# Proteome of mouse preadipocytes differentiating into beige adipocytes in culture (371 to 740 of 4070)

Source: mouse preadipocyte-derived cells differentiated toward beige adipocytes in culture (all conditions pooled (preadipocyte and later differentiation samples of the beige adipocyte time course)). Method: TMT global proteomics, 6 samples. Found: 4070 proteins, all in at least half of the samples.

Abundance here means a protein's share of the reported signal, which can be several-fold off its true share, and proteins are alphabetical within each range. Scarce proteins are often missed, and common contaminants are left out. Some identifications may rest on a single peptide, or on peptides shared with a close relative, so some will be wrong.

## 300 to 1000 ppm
Disintegrin and metalloproteinase domain-containing protein 9 (Adam9); Aminoacyl tRNA synthase complex-interacting multifunctional protein 1 (Aimp1); Aldehyde dehydrogenase, mitochondrial (Aldh2); THO complex subunit 4 (Alyref); AMP deaminase 2 (Ampd2); Sodium/potassium-transporting ATPase subunit alpha-1 (Atp1a1); Transcriptional regulator ATRX (Atrx); BolA-like protein 1 (Bola1); BolA-like protein 2 (Bola2); Cell division cycle and apoptosis regulator protein 1 (Ccar1); T-complex protein 1 subunit beta (Cct2); T-complex protein 1 subunit delta (Cct4); Ceramide synthase 2 (Cers2); Cofilin-1 (Cfl1); Clathrin light chain B (Cltb); Clathrin heavy chain 1 (Cltc); Collagen alpha-1(VI) chain (Col6a1); Collagen, type VI, alpha 3 (Col6a3); Cold shock domain-containing protein E1 (Csde1); C-terminal-binding protein 1 (Ctbp1); Spliceosome-associated protein CWC15 homolog (Cwc15); Drebrin-like protein (Dbnl); m7GpppX diphosphatase (Dcps); ATP-dependent RNA helicase A (Dhx9); Death-inducer obliterator 1 (Dido1); Cytoplasmic dynein 1 light intermediate chain 1 (Dync1li1); Ethylmalonyl-CoA decarboxylase (Echdc1); Early endosome antigen 1 (Eea1); Eukaryotic translation initiation factor 3 subunit G (Eif3g); ER membrane protein complex subunit 8 (Emc8).
Emerin (Emd); Alpha-endosulfine (Ensa); Epiplakin (Eppk1); Ubiquitin-like FUBI-ribosomal protein eS30 fusion protein (Fau); Adrenodoxin, mitochondrial (Fdx1); Transcriptional repressor p66-beta (Gatad2b); ARF GTPase-activating protein GIT2 (Git2); Golgi apparatus protein 1 (Glg1); Guanine nucleotide-binding protein G(I)/G(S)/G(O) subunit gamma-12 (Gng12); Hydroxyacylglutathione hydrolase, mitochondrial (Hagh); Hydroxymethylglutaryl-CoA synthase (Hmgcs1); Heterogeneous nuclear ribonucleoprotein A0 (Hnrnpa0); Heterogeneous nuclear ribonucleoprotein H (Hnrnph1); Heterogeneous nuclear ribonucleoprotein H2 (Hnrnph2); Immunoglobulin-binding protein 1 (Igbp1); Inosine triphosphate pyrophosphatase (Itpa); Far upstream element-binding protein 2 (Khsrp); Leucine-rich repeat-containing protein 47 (Lrrc47); Nicotinamide phosphoribosyltransferase (Nampt); Protein NDRG1 (Ndrg1); Nucleobindin-1 (Nucb1); Prolyl 4-hydroxylase subunit alpha-2 (P4ha2); Protein mono-ADP-ribosyltransferase PARP10 (Parp10); ENH1 (Pdlim5); Prohibitin-2 (Phb2); Phosphoethanolamine/phosphocholine phosphatase (Phospho1); Peptidyl-prolyl cis-trans isomerase NIMA-interacting 1 (Pin1); Perilipin-4 (Plin4); Paroxysmal nonkinesiogenic dyskinesia (Pnkd); cAMP-dependent protein kinase type I-alpha regulatory subunit (Prkar1a).
Proline-rich coiled-coil 2C (Prrc2c); Proteasome subunit beta type-6 (Psmb6); 26S proteasome non-ATPase regulatory subunit 1 (Psmd1); Dihydropteridine reductase (Qdpr); Ras association domain-containing protein 8 (Rassf8); Large ribosomal subunit protein uL16 (Rpl10); Large ribosomal subunit protein uL5 (Rpl11); Large ribosomal subunit protein eL13 (Rpl13); Large ribosomal subunit protein uL14 (Rpl23); Large ribosomal subunit protein eL31 (Rpl31); Small ribosomal subunit protein uS15 (Rps13); Small ribosomal subunit protein eS27 (Rps27); Small ribosomal subunit protein uS2 (Rpsa); SAP domain-containing ribonucleoprotein (Sarnp); Small EDRK-rich factor 2 (Serf2); SH3 domain-binding protein 1 (Sh3bp1); SNW domain-containing protein 1 (Snw1); Sorbin and SH3 domain containing 1 (Sorbs1); Serine/arginine-rich splicing factor 6 (Srsf6); Succinate--CoA ligase [ADP/GDP-forming] subunit alpha, mitochondrial (Suclg1); SUZ RNA-binding domain-containing (Szrd1); Thyroid hormone receptor-associated protein 3 (Thrap3); Mitochondrial import inner membrane translocase subunit Tim8 A (Timm8a1); Mitochondrial import inner membrane translocase subunit Tim8 B (Timm8b); Torsin-1A-interacting protein 1 (Tor1aip1); Uroporphyrinogen decarboxylase (Urod); Zinc finger protein 706 (Znf706).

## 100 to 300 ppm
Mth938 domain-containing protein (Aamdc); ATP-binding cassette sub-family F member 1 (Abcf1); Long-chain specific acyl-CoA dehydrogenase, mitochondrial (Acadl); Medium-chain specific acyl-CoA dehydrogenase, mitochondrial (Acadm); Acyl-CoA-binding domain-containing protein 5 (Acbd5); Actin-like protein 7B (Actl11); Alpha-actinin-4 (Actn4); Actin-related protein 3 (Actr3); Acylphosphatase-1 (Acyp1); Hydroxyacid-oxoacid transhydrogenase, mitochondrial (Adhfe1); Adenosine kinase (Adk); ADP-dependent glucokinase (Adpgk); Aldo-keto reductase family 1 member B1 (Akr1b1); Aflatoxin B1 aldehyde reductase member 2 (Akr7a2); Angiopoietin-related protein 4 (Angptl4); Adipocyte plasma membrane-associated protein (Apmap); Apol9b protein (Apol9a); ADP-ribosylation factor GTPase-activating protein 1 (Arfgap1); Rho GTPase-activating protein 23 (Arhgap23); Arylsulfatase A (Arsa); ATPase family AAA domain-containing protein 3A (Atad3a); Bifunctional purine biosynthesis protein ATIC (Atic); ATP synthase subunit gamma (Atp5f1c); ATP synthase F(0) complex subunit e, mitochondrial (Atp5me).
V-type proton ATPase subunit F (Atp6v1f); BAG family molecular chaperone regulator 2 (Bag2); Large proline-rich protein BAG6 (Bag6); BAR/IMD domain-containing adapter protein 2 (Baiap2); Biglycan (Bgn); Biorientation of chromosomes in cell division protein 1-like 1 (Bod1l); Carbonic anhydrase 2 (Ca2); Calcyclin-binding protein (Cacybp); Calumenin (Calu); Adenylyl cyclase-associated protein 1 (Cap1); Protein CASC3 (Casc3); Coiled-coil domain-containing protein 43 (Ccdc43); Cyclin-T1 (Ccnt1); Anaphase-promoting complex subunit CDC26 (Cdc26); CCAAT/enhancer-binding protein alpha (Cebpa); Craniofacial development protein 1 (Cfdp1); Calcium homeostasis endoplasmic reticulum protein (Cherp); Cold-inducible RNA-binding protein (Cirbp); Cytoskeleton-associated protein 4 (Ckap4); Cytochrome c oxidase assembly factor 5 (Coa5); Cordon-bleu protein-like 1 (Cobll1); Collagen alpha-2(VI) chain (Col6a2); COP9 signalosome complex subunit 7b (Cops7b); Carnitine O-palmitoyltransferase 2, mitochondrial (Cpt2).
Adapter molecule crk (Crk); Casein kinase II subunit alpha' (Csnk2a2); Cysteine and glycine-rich protein 1 (Csrp1); Cystatin-B (Cstb); Cleavage stimulation factor subunit 2 (Cstf2); Catenin delta-1 (Ctnnd1); Src substrate cortactin (Cttn); Cytochrome c1, heme protein, mitochondrial (Cyc1); Death-associated protein 1 (Dap); N(G),N(G)-dimethylarginine dimethylaminohydrolase 1 (Ddah1); ATP-dependent RNA helicase DDX3Y (Ddx3y); Protein DEK (Dek); DENN domain-containing protein 4C (Dennd4c); Dynamin-2 (Dnm2); Deoxynucleotidyltransferase terminal-interacting protein 2 (Dnttip2); Docking protein 1 (Dok1); Protein Dr1 (Dr1); Dual specificity phosphatase 28 (Dusp28); Deoxyuridine 5'-triphosphate nucleotidohydrolase (Dut); Cytoplasmic dynein 1 heavy chain 1 (Dync1h1); Dynein light chain roadblock-type 1 (Dynlrb1); Endothelial differentiation-related factor 1 (Edf1); Eukaryotic translation elongation factor 1 epsilon-1 (Eef1e1); EH domain-containing protein 2 (Ehd2).
Eukaryotic translation initiation factor 3 subunit D (Eif3d); RNA polymerase II elongation factor ELL (Ell); Mammalian ependymin-related protein 1 (Epdr1); Bifunctional glutamate/proline--tRNA ligase (Eprs1); Epidermal growth factor receptor kinase substrate 8 (Eps8); Electron transfer flavoprotein subunit alpha, mitochondrial (Etfa); Electron transfer flavoprotein-ubiquinone oxidoreductase, mitochondrial (Etfdh); Constitutive coactivator of PPAR-gamma-like protein 1 (FAM120A); Flap endonuclease 1 (Fen1); Pre-mRNA 3'-end-processing factor FIP1 (Fip1l1); Peptidyl-prolyl cis-trans isomerase FKBP1A (Fkbp1a); Peptidyl-prolyl cis-trans isomerase FKBP4 (Fkbp4); Flotillin-1 (Flot1); Ferritin light chain 1 (Ftl1); Far upstream element (FUSE) binding protein 3 (Fubp3); Glucose-6-phosphate 1-dehydrogenase X (G6pdx); Neutral alpha-glucosidase AB (Ganab); Glycine--tRNA ligase (Gars1); Glutamate--cysteine ligase regulatory subunit (Gclm); GDP-L-fucose synthase (Gfus); GRB10-interacting GYF protein 2 (Gigyf2); Guanine nucleotide-binding protein G(s) subunit alpha isoforms short (Gnas); Golgin subfamily A member 2 (Golga2); Golgi integral membrane protein 4 (Golim4).
Aspartate aminotransferase, mitochondrial (Got2); Gephyrin (Gphn); Glyoxylate reductase/hydroxypyruvate reductase (Grhpr); Eukaryotic peptide chain release factor GTP-binding subunit ERF3A (Gspt1); Glutathione S-transferase omega-1 (Gsto1); Histone H1.1 (H1-1); Histone H1.3 (H1-3); H-2D cell surface glycoprotein (H2-D1); Histone H2B type 1-B (H2bc3); Heterogeneous nuclear ribonucleoprotein D-like (Hnrnpdl); Homer protein homolog 3 (Homer3); Homeodomain-only protein (Hopx); E3 ubiquitin-protein ligase HUWE1 (Huwe1); Huntingtin-interacting protein K (Hypk); Isocitrate dehydrogenase [NADP], mitochondrial (Idh2); Interferon-induced protein with tetratricopeptide repeats 3 (Ifit3); IQ motif and Sec7 domain 1 (Iqsec1); Interferon regulatory factor 2-binding protein 2 (Irf2bp2); Insulin receptor substrate 2 (Irs2); E3 ubiquitin-protein ligase KCMF1 (Kcmf1); Alpha-ketoglutarate dehydrogenase component 4 (Kgd4); Kinesin-1 heavy chain (Kif5b); Importin subunit alpha-4 (Kpna3); Importin subunit alpha-3 (Kpna4).
Kinectin (Ktn1); Endoribonuclease LACTB2 (Lactb2); L-lactate dehydrogenase A chain (Ldha); DNA ligase 1 (Lig1); Lamin-B2 (Lmnb2); Lon protease homolog, mitochondrial (Lonp1); Lipoma-preferred partner homolog (Lpp); Leucine-rich repeat-containing protein 59 (Lrrc59); Leucine-rich repeat flightless-interacting protein 2 (Lrrfip2); Protein LSM14 homolog A (Lsm14a); Putative RNA-binding protein Luc7-like 2 (Luc7l2); Lymphocyte antigen 6C1 (Ly6c1); Melanoma-associated antigen D1 (Maged1); non-specific serine/threonine protein kinase (Map4k4); Mitogen-activated protein kinase 3 (Mapk3); Methylcrotonoyl-CoA carboxylase beta chain, mitochondrial (Mccc2); Induced myeloid leukemia cell differentiation protein Mcl-1 homolog (Mcl1); DNA replication licensing factor MCM5 (Mcm5); DNA replication licensing factor MCM6 (Mcm6); Mediator of DNA damage checkpoint protein 1 (Mdc1); Malate dehydrogenase, cytoplasmic (Mdh1); Protein MEMO1 (Memo1); Melanoma inhibitory activity protein 2 (Mia2); Macrophage migration inhibitory factor (Mif).
Proliferation marker protein Ki-67 (Mki67); MAP kinase-interacting serine/threonine-protein kinase 2 (Mknk2); Malectin (Mlec); 55 kDa erythrocyte membrane protein (Mpp1); Methylthioribose-1-phosphate isomerase (Mri1); Small ribosomal subunit protein bS1m (Mrps28); Mitochondrial fission regulator 1-like (Mtfr1l); Bifunctional methylenetetrahydrofolate dehydrogenase/cyclohydrolase, mitochondrial (Mthfd2); Myosin-10 (Myh10); N-alpha-acetyltransferase 50 (Naa50); Nascent polypeptide-associated complex subunit alpha, muscle-specific form (Naca); Nucleolin (Ncl); NADH dehydrogenase [ubiquinone] 1 alpha subcomplex subunit 7 (Ndufa7); NADH dehydrogenase [ubiquinone] 1 beta subcomplex subunit 7 (Ndufb7); NADH dehydrogenase [ubiquinone] flavoprotein 2, mitochondrial (Ndufv2); Nuclear migration protein nudC (Nudc); ADP-ribose pyrophosphatase, mitochondrial (Nudt9); Nuclear pore complex protein Nup153 (Nup153); Nuclear transport factor 2 (Nutf2); Ornithine aminotransferase, mitochondrial (Oat); OCIA domain-containing protein 1 (Ociad1); Ubiquitin thioesterase otulin (Otulin); Proliferation-associated protein 2G4 (Pa2g4); Palladin (Palld).
Phosphoenolpyruvate carboxykinase [GTP], mitochondrial (Pck2); PCNA-associated factor (Pclaf); Pyruvate dehydrogenase E1 component subunit beta, mitochondrial (Pdhb); Peroxisomal biogenesis factor 39 (Pex39); Phosphoglucomutase-1 (Pgm1); Pleckstrin homology-like domain family B member 1 (Phldb1); Pleiotropic regulator 1 (Plrg1); Polymerase delta-interacting protein 3 (Poldip3); Protein phosphatase 1 regulatory subunit 7 (Ppp1r7); Prcc protein (Prcc); Protein PRRC2A (Prrc2a); Prosaposin (Psap); Proteasome subunit alpha type-4 (Psma4); 26S proteasome regulatory subunit 7 (Psmc2); 26S proteasome regulatory subunit 6A (Psmc3); 26S proteasome regulatory subunit 10B (Psmc6); 26S proteasome non-ATPase regulatory subunit 2 (Psmd2); 26S proteasome non-ATPase regulatory subunit 4 (Psmd4); 26S proteasome non-ATPase regulatory subunit 9 (Psmd9); PSME3-interacting protein (Psme3ip1); Pyrroline-5-carboxylate reductase 3 (Pycr3); Uncharacterized protein FLJ45252 homolog (Q6PIU9); UPF0449 protein C19orf25 homolog (Q9D7E4); KH domain-containing RNA-binding protein QKI (Qki).
Guanine nucleotide exchange factor MSS4 (Rabif); E3 SUMO-protein ligase RanBP2 (Ranbp2); Ras association (RalGDS/AF-6) and pleckstrin homology domains 1 (Raph1); RNA-binding protein 15 (Rbm15); Splicing factor 45 (Rbm17); RNA-binding motif protein, X chromosome (Rbmx); Transforming protein RhoA (Rhoa); Ribulose-phosphate 3-epimerase (Rpe); Large ribosomal subunit protein eL15 (Rpl15); Large ribosomal subunit protein uL22 (Rpl17); Large ribosomal subunit protein uL15 (Rpl27a); Large ribosomal subunit protein eL34 (Rpl34); Dolichyl-diphosphooligosaccharide--protein glycosyltransferase subunit 1 (Rpn1); Small ribosomal subunit protein uS17 (Rps11); Small ribosomal subunit protein eS25 (Rps25); Ubiquitin-ribosomal protein eS31 fusion protein (Rps27a); Small ribosomal subunit protein eS1 (Rps3a); Ribosome biogenesis regulatory protein homolog (Rrs1); RuvB-like 2 (Ruvbl2); Scaffold attachment factor B1 (Safb); Deoxynucleoside triphosphate triphosphohydrolase SAMHD1 (Samhd1); Store-operated calcium entry-associated regulatory factor (Saraf); Serine--tRNA ligase, cytoplasmic (Sars1); SR-related CTD-associated factor 11 (Scaf11).
Secretory carrier-associated membrane protein 2 (Scamp2); Sterol carrier protein 2 (Scp2); Protein scribble homolog (Scrib); Splicing factor 1 (Sf1); Splicing factor 3B subunit 2 (Sf3b2); Sideroflexin-1 (Sfxn1); Sphingosine-1-phosphate phosphatase 1 (Sgpp1); SH3 domain-containing kinase-binding protein 1 (Sh3kbp1); SH3 and PX domain-containing protein 2A (Sh3pxd2a); Amino acid transporter heavy chain SLC3A2 (Slc3a2); Small acidic protein (Smap); SWI/SNF-related matrix-associated actin-dependent regulator of chromatin subfamily E member 1 (Smarce1); U5 small nuclear ribonucleoprotein 200 kDa helicase (Snrnp200); Small nuclear ribonucleoprotein-associated protein B (Snrpb); Small nuclear ribonucleoprotein E (Snrpe); Sorting nexin-12 (Snx12); Msx2-interacting protein (Spen); Sepiapterin reductase (Spr); Spectrin alpha chain, non-erythrocytic 1 (Sptan1); Spectrin beta chain, non-erythrocytic 1 (Sptbn1); Serine/arginine-rich splicing factor 7 (Srsf7); Serine/arginine-rich splicing factor 9 (Srsf9); Translocon-associated protein subunit beta (Ssr2); Stress-induced-phosphoprotein 1 (Stip1).
Stathmin (Stmn1); Stomatin (Stom); Stomatin-like protein 2, mitochondrial (Stoml2); E3 ubiquitin-protein ligase CHIP (Stub1); Activated RNA polymerase II transcriptional coactivator p15 (Sub1); Formylglycine-generating enzyme (Sumf1); Heterogeneous nuclear ribonucleoprotein Q (Syncrip); TAF15 RNA polymerase II, TATA box binding protein (TBP)-associated factor (Taf15); Transaldolase (Taldo1); Antigen peptide transporter 2 (Tap2); Tapasin-related protein (Tapbpl); TAR DNA-binding protein 43 (Tardbp); Treacle protein (Tcof1); Zona occludens protein 1 (Tjp1); 182 kDa tankyrase-1-binding protein (Tnks1bp1); Trinucleotide repeat-containing gene 6B protein (Tnrc6b); DNA topoisomerase 2-binding protein 1 (Topbp1); Tropomyosin alpha-4 chain (Tpm4); Nucleoprotein TPR (Tpr); Multifunctional methyltransferase subunit TRM112-like protein (Trmt112); Tubulin alpha-1B chain (Tuba1b); Tubulin beta-6 chain (Tubb6); Thioredoxin domain-containing protein 12 (Txndc12); Thioredoxin-like protein 1 (Txnl1).
U2 snRNP-associated SURP motif-containing protein (U2surp); UDP-N-acetylhexosamine pyrophosphorylase-like protein 1 (Uap1l1); SUMO-activating enzyme subunit 2 (Uba2); Ubiquitin-associated protein 2 (Ubap2); Ubiquitin/ISG15-conjugating enzyme E2 L6 (Ube2l6); UBX domain-containing protein 4 (Ubxn4); Uridine-cytidine kinase 1 (Uck1); UDP-glucose 6-dehydrogenase (Ugdh); Vasodilator-stimulated phosphoprotein (Vasp); Actin-binding protein WASF2 (Wasf2); Transcriptional coactivator YAP1 (Yap1); Threonylcarbamoyl-AMP synthase (Yrdc); 14-3-3 protein theta (Ywhaq); Zinc finger C2HC domain-containing protein 1A (Zc2hc1a); Zinc finger CCCH domain-containing protein 14 (Zc3h14); Zinc finger CCCH domain-containing protein 18 (Zc3h18); DBIRD complex subunit ZNF326 (Znf326); Protein ZNRD2 (Znrd2); Zyxin (Zyx).